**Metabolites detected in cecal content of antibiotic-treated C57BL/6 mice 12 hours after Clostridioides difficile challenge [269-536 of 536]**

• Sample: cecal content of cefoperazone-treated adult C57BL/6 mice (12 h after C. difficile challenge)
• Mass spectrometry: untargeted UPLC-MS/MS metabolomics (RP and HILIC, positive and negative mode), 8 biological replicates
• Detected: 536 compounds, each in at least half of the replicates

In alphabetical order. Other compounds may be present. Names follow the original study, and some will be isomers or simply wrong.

Isomaltose: found in 7 of 8; Isovalerylcarnitine; Isovalerylglycine; Kynurenic acid; Kynurenine: found in 5 of 8; Lactic acid; Lactobionic acid; Leucine; Leucylalanine; Leucylglutamine; Leucylglycine; Linoleic acid; Linoleoyl ethanolamide; LPA 16:0: found in 4 of 8; LPC 16:0; LPC 18:0; LPC 18:1; LPC 18:2; LPC 18:3; LPC 24:0; LPE 16:0; LPE 18:0.
LPE 18:1; LPE 18:2; LPE P-16:0; LPE P-18:0; LPG 18:0: found in 5 of 8; LPI 16:0; LPI 18:0; LPS 18:0; Lys-Leu; Lysine; Maleic acid; Malic acid; Malonic acid; Maltopentaose; Maltose; Maltotetraose; Maltotriose; Mannitol or Sorbitol; Methionine; Methionine sulfoxide; Methyl glucopyranoside: found in 4 of 8; Methylguanidine.
Methylphosphate; Mevalonic acid; Mevalonolactone; MG 14:0; MG 15:0; MG 16:0; MG 18:1; MG 18:2; MG 18:3: found in 6 of 8; MG 20:3: found in 6 of 8; MG 20:4: found in 5 of 8; MG 22:6; MGDG 16:0_18:2; myo-Inositol; Myristic acid; N-Acetyl-1-methylhistidine; N-Acetyl-3-methylhistidine; N-Acetyl-beta-alanine: found in 5 of 8; N-Acetylalanine; N-Acetylarginine; N-Acetylasparagine; N-Acetylaspartic acid.
N-Acetylaspartylglutamic acid; N-Acetylcadaverine; N-Acetylcarnosine; N-Acetylcitrulline; N-Acetylcysteine; N-Acetylglucosaminylasparagine; N-Acetylglutamic acid; N-Acetylglutamine; N-Acetylglycine; N-Acetylhistamine; N-Acetylhistidine; N-Acetylisoleucine; N-Acetylleucine; N-Acetylmethionine; N-Acetylmethionine sulfoxide; N-Acetylmuramic acid; N-Acetylneuraminic acid; N-Acetylphenylalanine; N-Acetylproline; N-Acetylputrescine; N-Acetylserine; N-Acetyltaurine.
N-Acetylthreonine; N-Acetyltryptophan; N-Acetyltyrosine; N-Acetylvaline; N-alpha-Acetylornithine; N-Carbamoylaspartic acid; N-delta-Acetylornithine; N-Formylmethionine; N-Formylphenylalanine; N-Glycolylneuraminic acid; N-Methyl-GABA; N-Methylglutamic acid; N-Monomethylarginine; N1,N12-Diacetylspermine; N1-Acetylspermine; N1-Methyl-2-pyridone-5-carboxamide; N2,N6-Diacetyllysine; N2-Acetyllysine; N6,N6,N6-Trimethyllysine; N6,N6-Dimethyladenosine: found in 7 of 8; N6-Acetyllysine; N6-Carbamoylthreonyladenosine.
N6-Carboxyethyllysine; N6-Carboxymethyllysine; N6-Formyllysine; N6-Succinyladenosine; Naringenin; Naringenin 7-glucuronide; Nervonic acid; Nicotianamine; Nicotinamide; Nicotinamide riboside; Nicotinic acid; Nicotinic acid riboside; Nonadecanoic acid; O-Methyltyrosine; O-Sulfotyrosine; Oleic acid or Vaccenic acid; Oleoyl ethanolamide; Ornithine; Orotic acid; Orotidine; Oxalic acid; Palmitic acid.
Palmitoleic acid; Palmitoyl ethanolamide; Palmitoylcholine: found in 6 of 8; Pantothenic acid; PC 16:0/16:0; PC 16:0/16:1; PC 16:0/18:0; PC 16:0/18:1; PC 16:0/18:2; PC 16:0_18:3; PC 16:0_20:4; PC 16:1/18:2; PC 18:0/18:1; PC 18:0/18:2; PC 18:0/20:4; PC 18:0_18:0: found in 6 of 8; PC 18:1/18:2; PC 18:2/18:2; PC P-16:0/18:1; PC P-16:0/18:2: found in 6 of 8; PE 16:0/18:1; PE 16:0/18:2.
PE 16:0/20:4; PE 18:0/18:1; PE 18:0/18:2; PE 18:0/20:4; PE 18:1/18:2; PE 18:2_18:2; PE P-16:0/18:1; PE P-16:0/18:2; PE P-16:0/20:4; PE P-18:0/18:2; PE P-18:0/20:4; PE P-18:1/18:1; Pentadecanoic acid; Phe-Ala; Phe-Gly; Phenylalanine; Phenyllactic acid; Phenylpyruvic acid; Pheophorbide A; Phosphate; Phosphocholine; Phytosphingosine.
PI 18:0/20:4; Picolinic acid; Pinitol; Pipecolic acid; Pro-Hyp-Pro; Proline; Prolylglycine; PS 18:0_18:1; Pseudouridine; Putrescine; Pyridoxal; Pyridoxamine; Pyridoxine; Pyroglutamic acid; Pyroglutamine; Pyrraline; Pyruvic acid; Quinic acid; Quinolinic acid; Raffinose; Ribonic acid; Ribose.
Ribulose or Xylulose; S-Sulfocysteine; Saccharopine; Salicylic acid; Sebacic acid; Serine; Serotonin; Sinapic acid; SM 18:0;O2/16:0; SM 18:1;O2/18:0; SM 34:1;O2; Soyasaponin I; Soyasaponin II; Soyasaponin III; Spermidine; Sphinganine; Sphingosine; Stachydrine; Stearic acid; Stearidonic acid; Stearoyl ethanolamide; Stigmasterol: found in 7 of 8.
Suberic acid; Succinic acid; Succinimide; Succinylcarnitine: found in 5 of 8; Sucrose; Sulfate; Syringic acid; Tartaric acid; Tartronic acid; Taurine; Tauro-alpha-muricholic acid; Taurochenodeoxycholic acid; Taurochenodeoxycholic acid sulfate; Taurocholenate sulfate; Taurocholic acid; Taurohyodeoxycholic acid: found in 7 of 8; Tauromuricholic acid; Tauroursodeoxycholic acid; Tetradecanedioic acid: found in 4 of 8; Thiamine; Thioproline; Threonic acid.
Threonine; Threonylphenylalanine; Thymidine; Thymine; trans-4-Hydroxyproline; Tricarballylic acid; Trigonelline; Trimethylamine N-oxide; Tryptamine: found in 6 of 8; Tryptophan; Tryptophylglycine; Tyramine; Tyrosine; Tyrosylglycine; Undecanedioic acid; Uracil; Urea: found in 7 of 8; Uric acid; Urocanic acid; Valine; Valylglutamine; Valylglycine.
Valylleucine; Vanillin sulfate; Xanthurenic acid: found in 4 of 8; Xylose: found in 7 of 8.